## Metabolites identified by spectral matching across pooled tissues of maize (Zea mays)

Several tissues of maize were profiled by untargeted liquid chromatography–tandem mass spectrometry and pooled into one reference library, with redundant spectra removed. Compounds were named by matching their fragmentation spectra to reference libraries, so each name is a putative identification and the list covers only a small part of the plant's metabolites. It records which compounds could be identified, not how much of each is present.

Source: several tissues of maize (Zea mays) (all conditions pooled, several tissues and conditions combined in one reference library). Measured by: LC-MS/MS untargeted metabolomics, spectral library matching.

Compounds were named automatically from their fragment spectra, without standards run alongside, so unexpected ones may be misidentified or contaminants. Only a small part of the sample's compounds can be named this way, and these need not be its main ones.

- 3-O-Feruloylquinic acid
- 4,5-Diferuloylquinic acid
- 4-Oxododecanedioic acid
- 5'-Methylthioadenosine
- Arginine
- Caffeoylquinic acid
- Choline
- Citric acid
- Coumaroylputrescine
- Feruloylagmatine
- Feruloylputrescine
- Feruloyltyramine
- gamma-Glutamylcysteine
- Glutamic acid
- Glycerophosphocholine
- Guanine
- Guanosine
- Histidine
- Indole-3-acetyl-aspartic acid
- Indole-3-acetyl-glutamic acid
- Indolelactic acid
- Jasmonic acid
- Loliolide
- Lumichrome
- N-(4-acetamidobutyl)-3-(4-hydroxy-3-methoxyphenyl)prop-2-enamide
- N-Acetyltryptamine
- N6-Succinyladenosine
- Pantothenic acid
- Phenylacetylaspartic acid
- Phenylacetylglutamic acid
- Phenylalanine
- Proline
- Pyridoxal
- Riboflavin
- S-Adenosylhomocysteine
- S-Methylmethionine
- Sinapic acid
- Tetrahydroharman-3-carboxylic acid
- Thiamine
- Tryptophan
- Vicenin 2

Hydroxycinnamic acid derivatives stand out, including chlorogenic-type esters such as caffeoylquinic and feruloylquinic acids and phenolamides such as feruloylputrescine, coumaroylputrescine, feruloylagmatine and feruloyltyramine, which grasses make as cell-wall and defence compounds. The auxin conjugates indole-3-acetyl-aspartic and indole-3-acetyl-glutamic acid are inactivation products of indole-3-acetic acid, and jasmonic acid is a defence hormone. Because the tissues were combined, the list cannot say which organ a compound came from.